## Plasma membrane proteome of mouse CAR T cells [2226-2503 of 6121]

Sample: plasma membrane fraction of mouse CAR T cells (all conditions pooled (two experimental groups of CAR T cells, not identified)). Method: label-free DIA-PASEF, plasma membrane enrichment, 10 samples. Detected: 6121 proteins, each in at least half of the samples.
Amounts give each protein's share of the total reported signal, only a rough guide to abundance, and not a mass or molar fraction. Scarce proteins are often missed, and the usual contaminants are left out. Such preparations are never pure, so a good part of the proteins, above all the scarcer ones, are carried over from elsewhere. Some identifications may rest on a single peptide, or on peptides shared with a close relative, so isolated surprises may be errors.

2226. Dpysl4 – Dihydropyrimidinase-related protein 4  42 ppm, annotated in: cytoplasm
2227. Nefh – Neurofilament heavy polypeptide  42 ppm, annotated in: cytoplasm and cytoskeleton
2228. Rbm17 – Splicing factor 45  42 ppm, annotated in: nucleus
2229. Mrpl43 – Large ribosomal subunit protein mL43  42 ppm, annotated in: mitochondrion
2230. Timeless – Protein timeless homolog  42 ppm, annotated in: nucleus and chromosome
2231. Ints2 – Integrator complex subunit 2  42 ppm, annotated in: nucleus and cytoplasm
2232. Abcf3 – ATP-binding cassette sub-family F member 3  42 ppm
2233. Shcbp1 – SHC SH2 domain-binding protein 1  42 ppm, annotated in: midbody and cytoplasm
2234. Poglut1 – Protein O-glucosyltransferase 1  42 ppm, annotated in: endoplasmic reticulum
2235. Kdsr – 3-ketodihydrosphingosine reductase  42 ppm, annotated in: endoplasmic reticulum
2236. Mrpl28 – Large ribosomal subunit protein bL28m  42 ppm, annotated in: mitochondrion
2237. Plaa – Phospholipase A-2-activating protein  41 ppm, annotated in: nucleus and cytoplasm
2238. Hpf1 – Histone PARylation factor 1  41 ppm, annotated in: chromosome and nucleus
2239. Wrnip1 – ATPase WRNIP1  41 ppm, annotated in: nucleus and cytoplasm
2240. Rcn3 – Reticulocalbin-3  41 ppm, annotated in: endoplasmic reticulum
2241. Mid1ip1 – Mid1-interacting protein 1  41 ppm, annotated in: nucleus and cytoplasm
2242. Sccpdh – Saccharopine dehydrogenase-like oxidoreductase  41 ppm
2243. Bspry – B box and SPRY domain-containing protein  41 ppm, annotated in: cytoplasm and membrane
2244. Ckap5 – Cytoskeleton-associated protein 5  41 ppm, annotated in: cytoplasm and cytoskeleton
2245. Snrpf – Small nuclear ribonucleoprotein F  41 ppm, annotated in: cytoplasm and cytosol
2246. Mrps34 – Small ribosomal subunit protein mS34  41 ppm, annotated in: mitochondrion
2247. Derl2 – Derlin-2  41 ppm, annotated in: endoplasmic reticulum
2248. Ndufaf5 – Arginine-hydroxylase NDUFAF5, mitochondrial  41 ppm, annotated in: mitochondrion
2249. Ciao1 – Probable cytosolic iron-sulfur protein assembly protein CIAO1  41 ppm, annotated in: cytoplasm
2250. Ppp1cb – Serine/threonine-protein phosphatase PP1-beta catalytic subunit  41 ppm, annotated in: cytoplasm and nucleus
2251. Ilkap – Integrin-linked kinase-associated serine/threonine phosphatase 2C  41 ppm, annotated in: cytoplasm
2252. Atp8a1 – Phospholipid-transporting ATPase IA  41 ppm, annotated in: cytoplasmic vesicle and secretory vesicle
2253. Otud4 – OTU domain-containing protein 4  41 ppm, annotated in: cytoplasm and nucleus
2254. Eif3k – Eukaryotic translation initiation factor 3 subunit K  41 ppm, annotated in: nucleus and cytoplasm
2255. Taco1 – Translational activator of cytochrome c oxidase 1  41 ppm, annotated in: mitochondrion
2256. Dpysl2 – Dihydropyrimidinase-related protein 2  41 ppm, annotated in: cytoplasm and cytosol
2257. Amacr – Alpha-methylacyl-CoA racemase  41 ppm, annotated in: peroxisome and mitochondrion
2258. Ccdc69 – Coiled-coil domain-containing protein 69  41 ppm, annotated in: cytoplasm and cytoskeleton
2259. Ndufa4 – Cytochrome c oxidase subunit NDUFA4  41 ppm, annotated in: mitochondrion
2260. Laptm5 – Lysosomal-associated transmembrane protein 5  41 ppm, annotated in: lysosome
2261. Dhrs4 – Dehydrogenase/reductase SDR family member 4  41 ppm, annotated in: peroxisome
2262. Upf2 – Regulator of nonsense transcripts 2  41 ppm, annotated in: cytoplasm and perinuclear region
2263. Q9CWU4 – UPF0690 protein C1orf52 homolog  41 ppm
2264. Ms4a6b – Membrane-spanning 4-domains subfamily A member 6B  41 ppm, annotated in: membrane
2265. Elmo2 – Engulfment and cell motility protein 2  41 ppm, annotated in: cytoplasm and cytosol
2266. Lpcat1 – Lysophosphatidylcholine acyltransferase 1  41 ppm, annotated in: endoplasmic reticulum and Golgi
2267. Eif6 – Eukaryotic translation initiation factor 6  41 ppm, annotated in: cytoplasm and nucleus
2268. Man2b2 – Epididymis-specific alpha-mannosidase  41 ppm, annotated in: secreted
2269. Zyx – Zyxin  41 ppm, annotated in: cytoplasm and cytoskeleton
2270. Tsg101 – Tumor susceptibility gene 101 protein  41 ppm, annotated in: cytoplasm and early endosome membrane
2271. Mapre1 – Microtubule-associated protein RP/EB family member 1  41 ppm, annotated in: cytoplasm and cytoskeleton
2272. Tmem263 – Transmembrane protein 263  41 ppm, annotated in: membrane
2273. Vars2 – Valine--tRNA ligase, mitochondrial  41 ppm, annotated in: mitochondrion
2274. Nub1 – NEDD8 ultimate buster 1  41 ppm, annotated in: nucleus
2275. Hbegf – Proheparin-binding EGF-like growth factor  41 ppm, annotated in: secreted and extracellular space
2276. Aim2 – Interferon-inducible protein AIM2  41 ppm, detected in 9 of 10, annotated in: cytoplasm and inflammasome
2277. Neto2 – Neuropilin and tolloid-like protein 2  41 ppm, annotated in: cell membrane
2278. Itpr1 – Inositol 1,4,5-trisphosphate-gated calcium channel ITPR1  41 ppm, annotated in: endoplasmic reticulum and cytoplasmic vesicle
2279. Slc9a6 – Sodium/hydrogen exchanger 6  41 ppm, annotated in: endosome membrane and recycling endosome membrane
2280. Ap1m1 – AP-1 complex subunit mu-1  41 ppm, annotated in: Golgi and cytoplasmic vesicle
2281. Prex1 – Phosphatidylinositol 3,4,5-trisphosphate-dependent Rac exchanger 1 protein  41 ppm, annotated in: cytoplasm and cytosol
2282. Psmb3 – Proteasome subunit beta type-3  40 ppm, annotated in: cytoplasm and nucleus
2283. Timm29 – Mitochondrial import inner membrane translocase subunit Tim29  40 ppm, annotated in: mitochondrion
2284. Pdcd6 – Programmed cell death protein 6  40 ppm, annotated in: endoplasmic reticulum and cytoplasmic vesicle
2285. Gsta3 – Glutathione S-transferase A3  40 ppm, annotated in: cytoplasm
2286. Pum1 – Pumilio homolog 1  40 ppm, annotated in: cytoplasm and p-body
2287. Ndufa9 – NADH dehydrogenase [ubiquinone] 1 alpha subcomplex subunit 9, mitochondrial  40 ppm, annotated in: mitochondrion
2288. Gpr18 – N-arachidonyl glycine receptor  40 ppm, annotated in: cell membrane and cytoplasmic vesicle membrane
2289. Wipi2 – WD repeat domain phosphoinositide-interacting protein 2  40 ppm, annotated in: preautophagosomal structure membrane
2290. Akt1 – RAC-alpha serine/threonine-protein kinase  40 ppm, annotated in: cytoplasm and nucleus
2291. Tra2b – Transformer-2 protein homolog beta  40 ppm, annotated in: nucleus
2292. Clpb – Mitochondrial disaggregase  40 ppm, annotated in: mitochondrion
2293. Lsm14a – Protein LSM14 homolog A  40 ppm, annotated in: cytoplasm and p-body
2294. Echdc1 – Ethylmalonyl-CoA decarboxylase  40 ppm, annotated in: cytoplasm and cytosol
2295. Camk2a – Calcium/calmodulin-dependent protein kinase type II subunit alpha  40 ppm, annotated in: cytoplasm and synapse
2296. Ascc2 – Activating signal cointegrator 1 complex subunit 2  40 ppm, annotated in: nucleus
2297. S100a10 – Protein S100-A10  40 ppm
2298. Eif4e – Eukaryotic translation initiation factor 4E  40 ppm, annotated in: cytoplasm and p-body
2299. Sec16a – Protein transport protein Sec16A  40 ppm, annotated in: endoplasmic reticulum and Golgi
2300. Prrc2a – Protein PRRC2A  40 ppm, annotated in: cytoplasm and nucleus
2301. Dnajc1 – DnaJ homolog subfamily C member 1  40 ppm, annotated in: endoplasmic reticulum and nucleus
2302. Strn3 – Striatin-3  40 ppm, annotated in: cytoplasm and membrane
2303. Elovl5 – Very long chain fatty acid elongase 5  40 ppm, annotated in: endoplasmic reticulum and cell projection
2304. Wbp2 – WW domain-binding protein 2  40 ppm, annotated in: cytoplasm and nucleus
2305. Ldhb – L-lactate dehydrogenase B chain  40 ppm, annotated in: cytoplasm and mitochondrion
2306. Ttc23l – Tetratricopeptide repeat protein 23-like  40 ppm, annotated in: cytoplasm and cytoskeleton
2307. Card11 – Caspase recruitment domain-containing protein 11  40 ppm, annotated in: cytoplasm and membrane raft
2308. Dhcr7 – 7-dehydrocholesterol reductase  40 ppm, annotated in: endoplasmic reticulum
2309. Elmod2 – ELMO domain-containing protein 2  40 ppm
2310. Xpot – Exportin-T  40 ppm, annotated in: nucleus and cytoplasm
2311. Plcg1 – 1-phosphatidylinositol 4,5-bisphosphate phosphodiesterase gamma-1  40 ppm, annotated in: cell projection and lamellipodium
2312. Ctnna1 – Catenin alpha-1  40 ppm, annotated in: cytoplasm and cytoskeleton
2313. Stx6 – Syntaxin-6  40 ppm, annotated in: Golgi and recycling endosome membrane
2314. Dsg2 – Desmoglein-2  40 ppm, annotated in: cell membrane and cell junction
2315. Dennd4c – DENN domain-containing protein 4C  40 ppm, annotated in: cytoplasmic vesicle membrane and cell membrane
2316. Itgb5 – Integrin beta-5  40 ppm, annotated in: cell membrane
2317. Tmem70 – Transmembrane protein 70, mitochondrial  40 ppm, annotated in: mitochondrion
2318. Maip1 – m-AAA protease-interacting protein 1, mitochondrial  40 ppm, annotated in: mitochondrion
2319. Sco2 – Protein SCO2 homolog, mitochondrial  39 ppm, annotated in: mitochondrion
2320. Ankfy1 – Rabankyrin-5  39 ppm, annotated in: cytoplasm and endosome membrane
2321. Pycr3 – Pyrroline-5-carboxylate reductase 3  39 ppm, annotated in: cytoplasm
2322. Ndc1 – Nucleoporin NDC1  39 ppm, annotated in: nucleus and nuclear pore complex
2323. Gnaq – Guanine nucleotide-binding protein G(q) subunit alpha  39 ppm, annotated in: cell membrane and Golgi
2324. Tpm1 – Tropomyosin alpha-1 chain  39 ppm, annotated in: cytoplasm and cytoskeleton
2325. Uqcc1 – Ubiquinol-cytochrome c reductase complex assembly factor 1  39 ppm, annotated in: mitochondrion and cytoplasmic vesicle
2326. Rsl1d1 – Ribosomal L1 domain-containing protein 1  39 ppm, annotated in: nucleus and nucleolus
2327. Usp15 – Ubiquitin carboxyl-terminal hydrolase 15  39 ppm, annotated in: cytoplasm and nucleus
2328. Tnfsf4 – Tumor necrosis factor ligand superfamily member 4  39 ppm, annotated in: membrane
2329. Sgta – Small glutamine-rich tetratricopeptide repeat-containing protein alpha  39 ppm, annotated in: cytoplasm and nucleus
2330. Uchl3 – Ubiquitin carboxyl-terminal hydrolase isozyme L3  39 ppm, annotated in: cytoplasm
2331. Pik3r1 – Phosphatidylinositol 3-kinase regulatory subunit alpha  39 ppm
2332. Trmt2a – tRNA (uracil-5-)-methyltransferase homolog A  39 ppm, annotated in: cytoplasm and cytosol
2333. Cars1 – Cysteine--tRNA ligase, cytoplasmic  39 ppm, annotated in: cytoplasm
2334. Gcdh – Glutaryl-CoA dehydrogenase, mitochondrial  39 ppm, detected in 9 of 10, annotated in: mitochondrion
2335. Man2c1 – Alpha-mannosidase 2C1  39 ppm, annotated in: cytoplasm
2336. Arhgap15 – Rho GTPase-activating protein 15  39 ppm, annotated in: cytoplasm and membrane
2337. Mrps6 – Small ribosomal subunit protein bS6m  39 ppm, annotated in: mitochondrion
2338. Ctsa – Lysosomal protective protein  39 ppm, annotated in: lysosome
2339. Exoc2 – Exocyst complex component 2  39 ppm, annotated in: midbody and midbody ring
2340. Cdk5rap3 – CDK5 regulatory subunit-associated protein 3  39 ppm, annotated in: endoplasmic reticulum and cytoplasm
2341. Mrps28 – Small ribosomal subunit protein bS1m  39 ppm, annotated in: mitochondrion
2342. Ppil4 – Peptidyl-prolyl cis-trans isomerase-like 4  39 ppm, annotated in: nucleus
2343. Ints3 – Integrator complex subunit 3  39 ppm, annotated in: nucleus and cytoplasm
2344. Stx5 – Syntaxin-5  39 ppm, annotated in: endoplasmic reticulum and Golgi
2345. Tm9sf1 – Transmembrane 9 superfamily member 1  39 ppm, annotated in: lysosome and cytoplasmic vesicle
2346. Zdhhc5 – Palmitoyltransferase ZDHHC5  39 ppm, annotated in: cell membrane
2347. Smc4 – Structural maintenance of chromosomes protein 4  39 ppm, annotated in: nucleus and cytoplasm
2348. Mrps16 – Small ribosomal subunit protein bS16m  39 ppm, annotated in: mitochondrion
2349. Vav3 – Guanine nucleotide exchange factor VAV3  39 ppm
2350. Yars2 – Tyrosine--tRNA ligase, mitochondrial  39 ppm, annotated in: mitochondrion
2351. Slc25a17 – Peroxisomal membrane protein PMP34  39 ppm, annotated in: cytoplasm and peroxisome
2352. Ufm1 – Ubiquitin-fold modifier 1  39 ppm, annotated in: nucleus and cytoplasm
2353. Mob3a – MOB kinase activator 3A  39 ppm
2354. Dctn2 – Dynactin subunit 2  39 ppm, annotated in: cytoplasm and cytoskeleton
2355. Mcts1 – Malignant T-cell-amplified sequence 1  39 ppm, annotated in: cytoplasm
2356. Pstpip1 – Proline-serine-threonine phosphatase-interacting protein 1  39 ppm, annotated in: cytoplasm and perinuclear region
2357. Dsc2 – Desmocollin-2  39 ppm, detected in 6 of 10, annotated in: cell membrane and cell junction
2358. Zfp36l2 – mRNA decay activator protein ZFP36L2  39 ppm, annotated in: nucleus and cytoplasm
2359. Tfb1m – Dimethyladenosine transferase 1, mitochondrial  39 ppm, annotated in: mitochondrion
2360. Stub1 – E3 ubiquitin-protein ligase CHIP  39 ppm, annotated in: cytoplasm and nucleus
2361. Fastkd2 – FAST kinase domain-containing protein 2, mitochondrial  39 ppm, annotated in: mitochondrion
2362. Elob – Elongin-B  39 ppm, annotated in: nucleus
2363. Prorsd1 – Prolyl-tRNA synthetase associated domain-containing protein 1  39 ppm
2364. Clcn3 – H(+)/Cl(-) exchange transporter 3  39 ppm, annotated in: cytoplasmic vesicle and secretory vesicle membrane
2365. Slc33a1 – Acetyl-coenzyme A transporter 1  39 ppm, annotated in: endoplasmic reticulum
2366. Dgka – Diacylglycerol kinase alpha  39 ppm, annotated in: cytoplasm and cytosol
2367. Ndrg3 – Protein NDRG3  39 ppm
2368. Mrpl45 – Large ribosomal subunit protein mL45  39 ppm, annotated in: mitochondrion
2369. Sp100 – Nuclear autoantigen Sp-100  39 ppm, annotated in: nucleus and pml body
2370. Taok3 – Serine/threonine-protein kinase TAO3  39 ppm, annotated in: cytoplasm and cell membrane
2371. Ppp4r2 – Serine/threonine-protein phosphatase 4 regulatory subunit 2  38 ppm, annotated in: cytoplasm and cytoskeleton
2372. Safb2 – Scaffold attachment factor B2  38 ppm, annotated in: cytoplasm and nucleus
2373. Vma12 – Vacuolar ATPase assembly protein VMA12  38 ppm, annotated in: cytoplasmic vesicle and copi-coated vesicle membrane
2374. Slc25a1 – Tricarboxylate transport protein, mitochondrial  38 ppm, annotated in: mitochondrion
2375. Snrpa1 – U2 small nuclear ribonucleoprotein A'  38 ppm, annotated in: nucleus
2376. F10 – Coagulation factor X  38 ppm, detected in 9 of 10, annotated in: secreted
2377. Mboat7 – Membrane-bound acylglycerophosphatidylinositol O-acyltransferase MBOAT7  38 ppm, annotated in: endoplasmic reticulum
2378. Tbl2 – Transducin beta-like protein 2  38 ppm
2379. Qsox2 – Sulfhydryl oxidase 2  38 ppm, annotated in: membrane
2380. Mrps24 – Small ribosomal subunit protein uS3m  38 ppm, annotated in: mitochondrion
2381. Eogt – EGF domain-specific O-linked N-acetylglucosamine transferase  38 ppm, annotated in: endoplasmic reticulum
2382. Pcca – Propionyl-CoA carboxylase alpha chain, mitochondrial  38 ppm, annotated in: mitochondrion
2383. Nup37 – Nucleoporin Nup37  38 ppm, annotated in: chromosome and centromere
2384. Antxr2 – Anthrax toxin receptor 2  38 ppm, annotated in: membrane
2385. Sytl1 – Synaptotagmin-like protein 1  38 ppm, annotated in: endomembrane system and cell membrane
2386. Cuta – Protein CutA  38 ppm
2387. Mrpl24 – Large ribosomal subunit protein uL24m  38 ppm, annotated in: mitochondrion
2388. U2af1 – Splicing factor U2AF 35 kDa subunit  38 ppm, annotated in: nucleus
2389. Alg8 – Dolichyl pyrophosphate Glc1Man9GlcNAc2 alpha-1,3-glucosyltransferase  38 ppm, annotated in: endoplasmic reticulum
2390. ENSEMBL:ENSBTAP00000006074  38 ppm
2391. Kif2a – Kinesin-like protein KIF2A  38 ppm, annotated in: cytoplasm and cytoskeleton
2392. Ythdf3 – YTH domain-containing family protein 3  38 ppm, annotated in: cytoplasm and cytosol
2393. Xpo6 – Exportin-6  38 ppm, annotated in: nucleus and cytoplasm
2394. Twf1 – Twinfilin-1  38 ppm, annotated in: cytoplasm and cytoskeleton
2395. Ikzf1 – DNA-binding protein Ikaros  38 ppm, annotated in: nucleus and cytoplasm
2396. Aimp1 – Aminoacyl tRNA synthase complex-interacting multifunctional protein 1  38 ppm, annotated in: nucleus and cytoplasm
2397. Tapt1 – Transmembrane anterior posterior transformation protein 1  38 ppm, annotated in: cytoplasm and cytoskeleton
2398. Aqr – RNA helicase aquarius  38 ppm, annotated in: nucleus and nucleoplasm
2399. Mmab – Corrinoid adenosyltransferase MMAB  38 ppm, annotated in: mitochondrion
2400. Cnih4 – Protein cornichon homolog 4  38 ppm, annotated in: membrane and endoplasmic reticulum
2401. Prmt3 – Protein arginine N-methyltransferase 3  38 ppm, annotated in: cytoplasm and cytosol
2402. Slc5a6 – Sodium-dependent multivitamin transporter  38 ppm, annotated in: cell membrane and apical cell membrane
2403. Atp6ap1 – V-type proton ATPase subunit S1  38 ppm, annotated in: endoplasmic reticulum and cytoplasmic vesicle
2404. Seh1l – Nucleoporin SEH1  37 ppm, annotated in: chromosome and centromere
2405. Map4k4 – Mitogen-activated protein kinase kinase kinase kinase 4  37 ppm, annotated in: cytoplasm
2406. Ldb1 – LIM domain-binding protein 1  37 ppm, detected in 9 of 10, annotated in: nucleus
2407. Saraf – Store-operated calcium entry-associated regulatory factor  37 ppm, annotated in: endoplasmic reticulum
2408. Psen1 – Presenilin-1  37 ppm, annotated in: endoplasmic reticulum and Golgi
2409. Stard7 – StAR-related lipid transfer protein 7, mitochondrial  37 ppm, annotated in: mitochondrion
2410. Timm17a – Mitochondrial import inner membrane translocase subunit Tim17-A  37 ppm, annotated in: mitochondrion
2411. Sh2d2a – SH2 domain-containing protein 2A  37 ppm, annotated in: cytoplasm and cell membrane
2412. Nosip – Nitric oxide synthase-interacting protein  37 ppm, annotated in: cytoplasm and nucleus
2413. Mfsd5 – Molybdate-anion transporter  37 ppm, annotated in: cell membrane
2414. Hoxa1/Hoxb1/Hoxd1 – Homeobox protein Hox-A1  37 ppm, detected in 7 of 10, annotated in: nucleus
2415. Arap1 – Arf-GAP with Rho-GAP domain, ANK repeat and PH domain-containing protein 1  37 ppm, annotated in: cytoplasm and Golgi
2416. B3glct – Beta-1,3-glucosyltransferase  37 ppm, annotated in: endoplasmic reticulum
2417. Psmg1 – Proteasome assembly chaperone 1  37 ppm, annotated in: cytoplasm and endoplasmic reticulum
2418. Tut7 – Terminal uridylyltransferase 7  37 ppm, annotated in: cytoplasm
2419. Ifnar1 – Interferon alpha/beta receptor 1  37 ppm, annotated in: cell membrane and late endosome
2420. Itga2b – Integrin alpha-IIb  37 ppm, annotated in: membrane
2421. Snx1 – Sorting nexin-1  37 ppm, annotated in: endosome membrane and Golgi
2422. Septin7 – Septin-7  37 ppm, annotated in: cytoplasm and chromosome
2423. Rbm39 – RNA-binding protein 39  37 ppm, annotated in: nucleus
2424. Rps6ka1 – Ribosomal protein S6 kinase alpha-1  37 ppm, annotated in: nucleus and cytoplasm
2425. Unc93b1 – Protein unc-93 homolog B1  37 ppm, annotated in: endoplasmic reticulum and endosome
2426. Vps13c – Intermembrane lipid transfer protein VPS13C  37 ppm, annotated in: mitochondrion and lipid droplet
2427. Rab24 – Ras-related protein Rab-24  37 ppm, annotated in: cytoplasm and cytosol
2428. Lmna – Prelamin-A/C  37 ppm, annotated in: nucleus and nucleoplasm
2429. Arl5a – ADP-ribosylation factor-like protein 5A  37 ppm
2430. Tmem9b – Transmembrane protein 9B  37 ppm, annotated in: lysosome and early endosome membrane
2431. Mrps30 – Large ribosomal subunit protein mL65  37 ppm, annotated in: mitochondrion
2432. Rela – Transcription factor p65  37 ppm, annotated in: nucleus and cytoplasm
2433. Pcid2 – PCI domain-containing protein 2  37 ppm, annotated in: cytoplasm and nucleus
2434. Alg2 – Alpha-1,3/1,6-mannosyltransferase ALG2  37 ppm, annotated in: endoplasmic reticulum
2435. Lax1 – Lymphocyte transmembrane adapter 1  37 ppm, annotated in: cell membrane
2436. Nt5c3b – 7-methylguanosine phosphate-specific 5'-nucleotidase  37 ppm, annotated in: cytoplasm
2437. Psmd14 – 26S proteasome non-ATPase regulatory subunit 14  37 ppm
2438. Tnf – Tumor necrosis factor  37 ppm, annotated in: cell membrane and membrane
2439. Slc16a13 – Monocarboxylate transporter 13  37 ppm, annotated in: Golgi and cell membrane
2440. Prkacb – cAMP-dependent protein kinase catalytic subunit beta  37 ppm, annotated in: cytoplasm and cell membrane
2441. Adam15 – Disintegrin and metalloproteinase domain-containing protein 15  37 ppm, annotated in: endomembrane system and cell junction
2442. Acox1 – Peroxisomal acyl-coenzyme A oxidase 1  37 ppm, annotated in: peroxisome
2443. Rpl36a – Large ribosomal subunit protein eL42  36 ppm, annotated in: cytoplasm
2444. Ube2k – Ubiquitin-conjugating enzyme E2 K  36 ppm, annotated in: cytoplasm
2445. P01735 – T-cell receptor beta chain V region 86T1  36 ppm, detected in 5 of 10
2446. Atpaf2 – ATP synthase mitochondrial F1 complex assembly factor 2  36 ppm, annotated in: mitochondrion
2447. Prkaa1 – 5'-AMP-activated protein kinase catalytic subunit alpha-1  36 ppm, annotated in: cytoplasm and nucleus
2448. Mtpap – Poly(A) RNA polymerase, mitochondrial  36 ppm, annotated in: cytoplasm and mitochondrion
2449. ENSEMBL:ENSBTAP00000024466  36 ppm
2450. Metap1 – Methionine aminopeptidase 1  36 ppm, annotated in: cytoplasm
2451. Emc8 – ER membrane protein complex subunit 8  36 ppm, annotated in: endoplasmic reticulum
2452. Clptm1l – Lipid scramblase CLPTM1L  36 ppm, annotated in: endoplasmic reticulum
2453. Nob1 – RNA-binding protein NOB1  36 ppm, annotated in: nucleus
2454. Slamf6 – SLAM family member 6  36 ppm, annotated in: cell membrane
2455. Cab39 – Calcium-binding protein 39  36 ppm, annotated in: cytoplasm
2456. Plvap – Plasmalemma vesicle-associated protein  36 ppm, annotated in: cell membrane and membrane
2457. Rab9a – Ras-related protein Rab-9A  36 ppm, annotated in: cell membrane and endoplasmic reticulum
2458. Gmds – GDP-mannose 4,6 dehydratase  36 ppm
2459. Usp10 – Ubiquitin carboxyl-terminal hydrolase 10  36 ppm, annotated in: cytoplasm and nucleus
2460. Slc25a18 – Mitochondrial glutamate carrier 2  36 ppm, annotated in: mitochondrion
2461. Trp53i11 – Tumor protein p53-inducible protein 11  36 ppm, annotated in: membrane
2462. Skic2 – Superkiller complex protein 2  36 ppm, annotated in: nucleus and cytoplasm
2463. Spryd4 – SPRY domain-containing protein 4  36 ppm
2464. Map2k2 – Dual specificity mitogen-activated protein kinase kinase 2  36 ppm, annotated in: cytoplasm and membrane
2465. Selenon – Selenoprotein N  36 ppm, annotated in: endoplasmic reticulum
2466. Q8BGK9 – Uncharacterized protein C3orf18 homolog  36 ppm, annotated in: membrane
2467. Oga – Protein O-GlcNAcase  36 ppm, annotated in: cytoplasm and nucleus
2468. Ahsa2 – Activator of 90 kDa heat shock protein ATPase homolog 2  36 ppm
2469. Tm2d1 – TM2 domain-containing protein 1  36 ppm, annotated in: membrane
2470. Kif11 – Kinesin-like protein KIF11  36 ppm, annotated in: cytoplasm and cytoskeleton
2471. Klrd1 – Natural killer cells antigen CD94  36 ppm, annotated in: cell membrane
2472. Pycard – Apoptosis-associated speck-like protein containing a CARD  36 ppm, annotated in: cytoplasm and inflammasome
2473. Cars2 – Probable cysteine--tRNA ligase, mitochondrial  36 ppm, annotated in: mitochondrion
2474. Ric8a – Chaperone Ric-8A  36 ppm, annotated in: cytoplasm and cell cortex
2475. Dcps – m7GpppX diphosphatase  36 ppm, annotated in: cytoplasm and nucleus
2476. Scamp4 – Secretory carrier-associated membrane protein 4  36 ppm, annotated in: membrane
2477. Tollip – Toll-interacting protein  36 ppm, annotated in: cytoplasm and endosome
2478. Rabep2 – Rab GTPase-binding effector protein 2  36 ppm, annotated in: cytoplasm and early endosome
2479. Pmvk – Phosphomevalonate kinase  36 ppm, annotated in: cytoplasm and cytosol
2480. Pcm1 – Pericentriolar material 1 protein  36 ppm, annotated in: cytoplasm and cytoskeleton
2481. Dnajc9 – DnaJ homolog subfamily C member 9  36 ppm, annotated in: nucleus and cytoplasm
2482. Emc2 – ER membrane protein complex subunit 2  36 ppm, annotated in: endoplasmic reticulum
2483. Bmp2k – BMP-2-inducible protein kinase  36 ppm, annotated in: nucleus
2484. Slc35b1 – Solute carrier family 35 member B1  36 ppm, annotated in: endoplasmic reticulum
2485. Trpm4 – Transient receptor potential cation channel subfamily M member 4  36 ppm, annotated in: cell membrane and endoplasmic reticulum
2486. Lrba – Lipopolysaccharide-responsive and beige-like anchor protein  36 ppm, annotated in: cell membrane and endoplasmic reticulum
2487. Ube2g2 – Ubiquitin-conjugating enzyme E2 G2  35 ppm, annotated in: endoplasmic reticulum and lipid droplet
2488. Eif4h – Eukaryotic translation initiation factor 4H  35 ppm, annotated in: cytoplasm and perinuclear region
2489. Cwc22 – Pre-mRNA-splicing factor CWC22 homolog  35 ppm, annotated in: nucleus
2490. Ptpn6 – Tyrosine-protein phosphatase non-receptor type 6  35 ppm, annotated in: cytoplasm and nucleus
2491. Pfkfb2 – 6-phosphofructo-2-kinase/fructose-2,6-bisphosphatase 2  35 ppm
2492. Ppp2r1b – Serine/threonine-protein phosphatase 2A 65 kDa regulatory subunit A beta isoform  35 ppm
2493. Wdr6 – tRNA (34-2'-O)-methyltransferase regulator WDR6  35 ppm, annotated in: cytoplasm
2494. Ehhadh – Peroxisomal bifunctional enzyme  35 ppm, annotated in: peroxisome
2495. Bud31 – Protein BUD31 homolog  35 ppm, annotated in: nucleus
2496. Fam98b – Protein FAM98B  35 ppm, annotated in: nucleus and cytoplasm
2497. Tia1 – Cytotoxic granule associated RNA binding protein TIA1  35 ppm, annotated in: nucleus and cytoplasm
2498. Ube2h – Ubiquitin-conjugating enzyme E2 H  35 ppm
2499. Pip4k2b – Phosphatidylinositol 5-phosphate 4-kinase type-2 beta  35 ppm, annotated in: endoplasmic reticulum and cell membrane
2500. Mccc1 – Methylcrotonoyl-CoA carboxylase subunit alpha, mitochondrial  35 ppm, annotated in: mitochondrion
2501. Txnrd2 – Thioredoxin reductase 2, mitochondrial  35 ppm, annotated in: mitochondrion
2502. Dcakd – Dephospho-CoA kinase domain-containing protein  35 ppm
2503. Hip1 – Huntingtin-interacting protein 1  35 ppm, annotated in: cytoplasm and nucleus